Title: Effect of the MYC inhibitor MYCi361 on the proteome of activated mouse lymph node B cells (rows 1–272 of 817)

B cells from mouse lymph nodes were activated in culture through the B cell receptor, CD40 and the IL-4 receptor, with or without MYCi361. MYCi361 is a small-molecule inhibitor that disrupts MYC–MAX dimerisation and promotes MYC degradation. MYC drives the growth, biosynthesis and cell-cycle entry that follow B cell activation.

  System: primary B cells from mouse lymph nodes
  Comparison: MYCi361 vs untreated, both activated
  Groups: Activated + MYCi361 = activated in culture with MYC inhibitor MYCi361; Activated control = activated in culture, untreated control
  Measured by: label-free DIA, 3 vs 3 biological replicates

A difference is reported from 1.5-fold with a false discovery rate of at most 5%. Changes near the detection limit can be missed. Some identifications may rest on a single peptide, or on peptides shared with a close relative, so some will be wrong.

Of 6604 proteins tested, 394 were higher and 423 lower in “Activated + MYCi361” than in “Activated control”.

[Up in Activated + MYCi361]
  Ddah1; 60-fold, 2/2 agree, q=0.01
  Sesn2; 8.4-fold, 3/3 agree, q=0.02
  Hmox1; 8.3-fold, 3/3 agree, q=0.01
  Adprm; 7.4-fold, 2/2 agree, q=0.02
  Tbc1d31; 6-fold, 3/3 agree, q=0.03
  Niban1; 5.5-fold, 3/3 agree, q=0.02
  Irs2; 5.3-fold, 3/3 agree, q=0.01
  Rnf169; 5-fold, 3/3 agree, q=0.02
  Atp6v0c; 4.7-fold, 3/3 agree, q=0.02
  Wdr13; 4.7-fold, 3/3 agree, q=0.02
  Kdm5b; 4.6-fold, 3/3 agree, q=0.02
  Cxcr4; 4.4-fold, 3/3 agree, q=0.03
  Ifrd1; 4.4-fold, 3/3 agree, q=0.02
  Cdkn1b; 4.4-fold, 3/3 agree, q=0.02
  Fry; 4.2-fold, 3/3 agree, q=0.02
  Itgb7; 4-fold, 3/3 agree, q=0.02
  Asns; 3.9-fold, 3/3 agree, q=0.01
  Slc1a4; 3.9-fold, 3/3 agree, q=0.01
  Shfl; 3.9-fold, 3/3 agree, q=0.03
  Tmc5; 3.8-fold, 2/2 agree, q=0.03
  Nhej1; 3.7-fold, 3/3 agree, q=0.02
  Zfp41; 3.6-fold, 3/3 agree, q=0.04
  Rhbdd1; 3.5-fold, 3/3 agree, q=0.03
  Tmt1a; 3.3-fold, 3/3 agree, q=0.02
  Padi2; 3.3-fold, 3/3 agree, q=0.04
  Ghitm; 3.3-fold, 3/3 agree, q=0.01
  Ahcyl1; 3.1-fold, 3/3 agree, q=0.02
  Ampd3; 3-fold, 3/3 agree, q=0.02
  Dgat1; 3-fold, 3/3 agree, q=0.01
  Slc25a25; 3-fold, 3/3 agree, q=0.02
  Phf1; 3-fold, 3/3 agree, q=0.01
  Phyh; 3-fold, 2/2 agree, q=0.02
  Kif21b; 3-fold, 3/3 agree, q=0.02
  Ubac2; 2.9-fold, 3/3 agree, q=0.01
  Kdm4a; 2.8-fold, 3/3 agree, q=0.03
  Fgd3; 2.8-fold, 3/3 agree, q=0.02
  Fcmr; 2.8-fold, 3/3 agree, q=0.02
  Slfn5; 2.8-fold, 3/3 agree, q=0.02
  Mfge8; 2.8-fold, 3/3 agree, q=0.05
  Adcy7; 2.7-fold, 3/3 agree, q=0.04
  Rin3; 2.7-fold, 3/3 agree, q=0.03
  Mtnd1; 2.7-fold, 3/3 agree, q=0.04
  S100a11; 2.7-fold, 3/3 agree, q=0.02
  Naga; 2.7-fold, 3/3 agree, q=0.03
  H2ac21; 2.6-fold, 3/3 agree, q=0.04
  Cst3; 2.6-fold, 3/3 agree, q=0.03
  Pycr1; 2.6-fold, 3/3 agree, q=0.01
  Q8VE95 UPF0598 protein C8orf82 homolog; 2.5-fold, 3/3 agree, q=0.02
  Cyb5r1; 2.5-fold, 3/3 agree, q=0.02
  Serpinb6; 2.5-fold, 3/3 agree, q=0.03
  Hck; 2.5-fold, 3/3 agree, q=0.02
  Sinhcaf; 2.5-fold, 3/3 agree, q=0.02
  Cd1d1; 2.5-fold, 3/3 agree, q=0.04
  Pck2; 2.5-fold, 3/3 agree, q=0.01
  Acss2; 2.5-fold, 3/3 agree, q=0.02
  Ly6d; 2.5-fold, 3/3 agree, q=0.02
  Rbl2; 2.5-fold, 3/3 agree, q=0.03
  Trim59; 2.4-fold, 3/3 agree, q=0.02
  Tmem230; 2.4-fold, 3/3 agree, q=0.02
  Slc25a53; 2.4-fold, 3/3 agree, q=0.02
  Mgmt; 2.4-fold, 3/3 agree, q=0.03
  Pfkm; 2.4-fold, 3/3 agree, q=0.01
  Ears2; 2.4-fold, 3/3 agree, q=0.03
  Lmf1; 2.4-fold, 3/3 agree, q=0.01
  Mdm1; 2.4-fold, 3/3 agree, q=0.03
  Cdk19; 2.4-fold, 3/3 agree, q=0.04
  Srgn; 2.4-fold, 3/3 agree, q=0.03
  Crat; 2.4-fold, 3/3 agree, q=0.02
  Gys1; 2.3-fold, 3/3 agree, q=0.01
  Fbxl8; 2.3-fold, 3/3 agree, q=0.04
  C3; 2.3-fold, 3/3 agree, q=0.03
  Prkag2; 2.3-fold, 3/3 agree, q=0.02
  Nqo2; 2.3-fold, 3/3 agree, q=0.02
  Ahnak; 2.3-fold, 3/3 agree, q=0.04
  Slc3a2; 2.2-fold, 3/3 agree, q=0.02
  Phospho2; 2.2-fold, 3/3 agree, q=0.02
  Ggact; 2.2-fold, 3/3 agree, q=0.02
  Igfbp2; 2.2-fold, 3/3 agree, q=0.05
  Myadm; 2.2-fold, 3/3 agree, q=0.02
  Ndrg1; 2.2-fold, 3/3 agree, q=0.02
  Gch1; 2.2-fold, 3/3 agree, q=0.02
  Stard5; 2.2-fold, 3/3 agree, q=0.02
  Fbxl20; 2.2-fold, 3/3 agree, q=0.02
  Znf865; 2.2-fold, 3/3 agree, q=0.03
  Anxa2; 2.2-fold, 3/3 agree, q=0.05
  Cd69; 2.2-fold, 3/3 agree, q=0.03
  Pecam1; 2.2-fold, 3/3 agree, q=0.02
  Itih2; 2.2-fold, 3/3 agree, q=0.02
  Ptdss1; 2.2-fold, 3/3 agree, q=0.02
  Haao; 2.2-fold, 3/3 agree, q=0.02
  Fbln1; 2.2-fold, 3/3 agree, q=0.02
  Slc38a7; 2.2-fold, 3/3 agree, q=0.04
  A2m; 2.1-fold, 3/3 agree, q=0.03
  Aldh3b1; 2.1-fold, 3/3 agree, q=0.02
  Apoh; 2.1-fold, 3/3 agree, q=0.04
  Tbpl1; 2.1-fold, 3/3 agree, q=0.02
  Znf740; 2.1-fold, 3/3 agree, q=0.02
  Fhip2a; 2.1-fold, 3/3 agree, q=0.02
  Slc27a4; 2.1-fold, 3/3 agree, q=0.01
  Mtco1; 2.1-fold, 3/3 agree, q=0.03
  Wasl; 2.1-fold, 3/3 agree, q=0.04
  Hbb-b1; 2.1-fold, 3/3 agree, q=0.02
  Bbx; 2.1-fold, 3/3 agree, q=0.05
  Lmna; 2.1-fold, 3/3 agree, q=0.04
  Acsf3; 2.1-fold, 3/3 agree, q=0.01
  Fahd2a; 2-fold, 3/3 agree, q=0.02
  Gdpgp1; 2-fold, 3/3 agree, q=0.01
  Pld4; 2-fold, 3/3 agree, q=0.02
  Stambpl1; 2-fold, 3/3 agree, q=0.05
  Dglucy; 2-fold, 3/3 agree, q=0.02
  Srpk3; 2-fold, 3/3 agree, q=0.02
  Akr1b10; 2-fold, 3/3 agree, q=0.01
  Cd86; 2-fold, 3/3 agree, q=0.02
  Uckl1; 2-fold, 3/3 agree, q=0.03
  Cbx8; 2-fold, 3/3 agree, q=0.03
  Irak3; 2-fold, 3/3 agree, q=0.02
  Hsdl2; 2-fold, 3/3 agree, q=0.03
  Smug1; 2-fold, 3/3 agree, q=0.02
  Psat1; 2-fold, 3/3 agree, q=0.01
  Dennd3; 2-fold, 3/3 agree, q=0.02
  Ciz1; 2-fold, 3/3 agree, q=0.02
  Esyt2; 2-fold, 3/3 agree, q=0.02
  Atp1b1; 2-fold, 3/3 agree, q=0.02
  Cln3; 2-fold, 3/3 agree, q=0.03
  Kmo; 2-fold, 3/3 agree, q=0.02
  Arhgap9; 2-fold, 3/3 agree, q=0.02
  Cytip; 2-fold, 3/3 agree, q=0.02
  Fam53c; 2-fold, 3/3 agree, q=0.02
  Ebp; 2-fold, 3/3 agree, q=0.02
  Fth1; 1.9-fold, 3/3 agree, q=0.02
  Scpep1; 1.9-fold, 3/3 agree, q=0.02
  Rdh14; 1.9-fold, 3/3 agree, q=0.02
  Pgap1; 1.9-fold, 3/3 agree, q=0.02
  Oas3; 1.9-fold, 2/2 agree, q=0.05
  Sp100; 1.9-fold, 3/3 agree, q=0.02
  Cbx4; 1.9-fold, 3/3 agree, q=0.02

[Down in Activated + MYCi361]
  Pole; 21-fold, 3/3 agree, q=0.03
  Ncapg; 19-fold, 3/3 agree, q=0.03
  Dtl; 14-fold, 2/2 agree, q=0.02
  Chaf1a; 13-fold, 2/2 agree, q=0.01
  Rrm2; 12-fold, 3/3 agree, q=0.02
  Fanci; 12-fold, 3/3 agree, q=0.02
  Cish; 11-fold, 2/2 agree, q=0.01
  Pole2; 11-fold, 3/3 agree, q=0.02
  Cdc45; 11-fold, 2/2 agree, q=0.02
  E2f3; 9.9-fold, 3/3 agree, q=0.04
  Slc38a10; 9.8-fold, 3/3 agree, q=0.02
  Uhrf1; 8-fold, 3/3 agree, q=0.02
  Nucb1; 7.1-fold, 3/3 agree, q=0.01
  Pdcd1; 6.5-fold, 2/2 agree, q=0.02
  Orc1; 6.4-fold, 2/2 agree, q=0.04
  Usp1; 6.3-fold, 3/3 agree, q=0.03
  Tfdp1; 6-fold, 3/3 agree, q=0.02
  Sdf4; 6-fold, 2/2 agree, q=0.02
  Hells; 5.9-fold, 3/3 agree, q=0.02
  Rcan1; 5.8-fold, 2/2 agree, q=0.02
  Mettl15; 5.7-fold, 2/2 agree, q=0.02
  Mki67; 5.6-fold, 3/3 agree, q=0.02
  Tm9sf1; 5.6-fold, 2/2 agree, q=0.04
  Tipin; 5.5-fold, 2/2 agree, q=0.03
  Glg1; 5.5-fold, 3/3 agree, q=0.01
  Tmed4; 5.4-fold, 3/3 agree, q=0.03
  Top2a; 5.1-fold, 2/2 agree, q=0.03
  Tmed3; 5.1-fold, 2/2 agree, q=0.02
  Creld2; 5-fold, 3/3 agree, q=0.01
  Cep152; 4.9-fold, 3/3 agree, q=0.02
  Timeless; 4.8-fold, 3/3 agree, q=0.02
  Mcfd2; 4.8-fold, 2/2 agree, q=0.04
  B4galnt1; 4.6-fold, 3/3 agree, q=0.01
  Slc35b2; 4.5-fold, 3/3 agree, q=0.02
  Gins4; 4.4-fold, 2/2 agree, q=0.03
  Tmem128; 4.4-fold, 3/3 agree, q=0.02
  Rasgrp3; 4.4-fold, 3/3 agree, q=0.04
  Abcc1; 4.2-fold, 3/3 agree, q=0.02
  Tm9sf2; 4.2-fold, 3/3 agree, q=0.02
  Tmed7; 4.2-fold, 3/3 agree, q=0.01
  Pabir1; 4.1-fold, 3/3 agree, q=0.02
  Xylt1; 4.1-fold, 3/3 agree, q=0.03
  Mrpl54; 4.1-fold, 3/3 agree, q=0.01
  Arhgap5; 4-fold, 2/2 agree, q=0.03
  Slc35c1; 4-fold, 2/2 agree, q=0.02
  Ncaph; 4-fold, 3/3 agree, q=0.02
  Wdhd1; 3.9-fold, 3/3 agree, q=0.02
  Mcm3; 3.9-fold, 3/3 agree, q=0.02
  Otud1; 3.8-fold, 3/3 agree, q=0.02
  Ncapg2; 3.8-fold, 2/2 agree, q=0.03
  Orc6; 3.8-fold, 3/3 agree, q=0.02
  Mea1; 3.7-fold, 3/3 agree, q=0.02
  Kif21a; 3.7-fold, 2/2 agree, q=0.02
  Mydgf; 3.6-fold, 3/3 agree, q=0.01
  Sorl1; 3.6-fold, 3/3 agree, q=0.02
  Pola1; 3.5-fold, 3/3 agree, q=0.03
  Myo19; 3.5-fold, 2/2 agree, q=0.03
  Bpnt2; 3.5-fold, 3/3 agree, q=0.02
  Ung; 3.4-fold, 3/3 agree, q=0.02
  Dut; 3.4-fold, 3/3 agree, q=0.02
  Man1a2; 3.3-fold, 3/3 agree, q=0.01
  Guf1; 3.3-fold, 3/3 agree, q=0.02
  Ext2; 3.3-fold, 2/2 agree, q=0.05
  Ppib; 3.2-fold, 3/3 agree, q=0.01
  Mcm7; 3.2-fold, 3/3 agree, q=0.02
  Atxn7; 3.2-fold, 3/3 agree, q=0.02
  Tm9sf4; 3.2-fold, 3/3 agree, q=0.02
  Mcm5; 3.1-fold, 3/3 agree, q=0.02
  Alpl; 3.1-fold, 3/3 agree, q=0.04
  Ak6; 3.1-fold, 3/3 agree, q=0.03
  DSCC1; 3.1-fold, 2/2 agree, q=0.02
  Tm9sf3; 3.1-fold, 3/3 agree, q=0.02
  Atp2c1; 3.1-fold, 3/3 agree, q=0.02
  Arl6; 3-fold, 2/2 agree, q=0.03
  Galnt1; 3-fold, 3/3 agree, q=0.02
  Mcm4; 3-fold, 3/3 agree, q=0.02
  Topbp1; 3-fold, 3/3 agree, q=0.03
  Nsd2; 3-fold, 2/2 agree, q=0.02
  Tmem131; 3-fold, 3/3 agree, q=0.03
  Cbx6; 3-fold, 3/3 agree, q=0.03
  Tspan2; 2.9-fold, 3/3 agree, q=0.03
  Colgalt1; 2.9-fold, 3/3 agree, q=0.01
  Smc2; 2.9-fold, 3/3 agree, q=0.02
  Trip13; 2.9-fold, 3/3 agree, q=0.02
  Mcm6; 2.9-fold, 3/3 agree, q=0.02
  Lig1; 2.9-fold, 3/3 agree, q=0.02
  Ice2; 2.9-fold, 3/3 agree, q=0.02
  Ccdc88a; 2.9-fold, 3/3 agree, q=0.04
  Nbeal2; 2.9-fold, 3/3 agree, q=0.02
  Tmem115; 2.9-fold, 3/3 agree, q=0.02
  Wdr62; 2.9-fold, 2/2 agree, q=0.03
  Mcl1; 2.9-fold, 3/3 agree, q=0.01
  Obi1; 2.8-fold, 3/3 agree, q=0.03
  Trdmt1; 2.8-fold, 2/2 agree, q=0.04
  Ncapd2; 2.8-fold, 3/3 agree, q=0.04
  P10404 MLV-related proviral Env polyprotein; 2.8-fold, 3/3 agree, q=0.02
  Itpk1; 2.7-fold, 3/3 agree, q=0.02
  Gusb; 2.7-fold, 3/3 agree, q=0.02
  Chka; 2.7-fold, 3/3 agree, q=0.02
  Man1a1; 2.7-fold, 3/3 agree, q=0.01
  Scd2; 2.7-fold, 3/3 agree, q=0.02
  Gimap6; 2.7-fold, 3/3 agree, q=0.04
  Dnmt3a; 2.7-fold, 3/3 agree, q=0.02
  Ubiad1; 2.7-fold, 2/2 agree, q=0.02
  Slbp; 2.6-fold, 3/3 agree, q=0.03
  Coa5; 2.6-fold, 3/3 agree, q=0.02
  Smc4; 2.6-fold, 3/3 agree, q=0.01
  Dhfr; 2.6-fold, 3/3 agree, q=0.01
  Cox10; 2.6-fold, 3/3 agree, q=0.02
  Nudt1; 2.6-fold, 3/3 agree, q=0.04
  Klhl25; 2.6-fold, 3/3 agree, q=0.04
  Mcm2; 2.6-fold, 3/3 agree, q=0.02
  Rrm1; 2.6-fold, 3/3 agree, q=0.02
  Cdk13; 2.6-fold, 3/3 agree, q=0.04
  Tmed1; 2.6-fold, 3/3 agree, q=0.05
  Kpna2; 2.5-fold, 3/3 agree, q=0.02
  Plekhm2; 2.5-fold, 3/3 agree, q=0.02
  Samd4b; 2.5-fold, 2/2 agree, q=0.04
  Slfn2; 2.5-fold, 3/3 agree, q=0.02
  Gcsh; 2.5-fold, 3/3 agree, q=0.02
  Prim1; 2.5-fold, 3/3 agree, q=0.02
  Pdf; 2.4-fold, 3/3 agree, q=0.02
  Ncaph2; 2.4-fold, 3/3 agree, q=0.04
  Sft2d3; 2.4-fold, 2/2 agree, q=0.03
  Med31; 2.4-fold, 3/3 agree, q=0.02
  Lad1; 2.4-fold, 3/3 agree, q=0.04
  Tmem131l; 2.3-fold, 3/3 agree, q=0.02
  Chek2; 2.3-fold, 3/3 agree, q=0.03
  Zfyve16; 2.3-fold, 3/3 agree, q=0.03
  Tmed9; 2.3-fold, 3/3 agree, q=0.02
  Pygo2; 2.3-fold, 3/3 agree, q=0.03
  Zfpm1; 2.3-fold, 3/3 agree, q=0.02
  Dnmt1; 2.3-fold, 3/3 agree, q=0.01
  Polr3h; 2.3-fold, 3/3 agree, q=0.02
  Sacs; 2.3-fold, 3/3 agree, q=0.02
  Mrpl27; 2.3-fold, 3/3 agree, q=0.01

Proteins of DNA replication and the E2F programme fall sharply with the inhibitor, including DNA polymerase epsilon, Cdc45, Rrm2, Uhrf1, Mki67, Top2a, E2f3 and its partner Tfdp1. The cell-cycle inhibitor p27 (Cdkn1b) rises. Sestrin-2, asparagine synthetase, Slc1a4 and heme oxygenase 1 also rise, which points to an amino-acid or oxidative stress response, and some of these changes may reflect off-target effects of the compound rather than loss of MYC alone.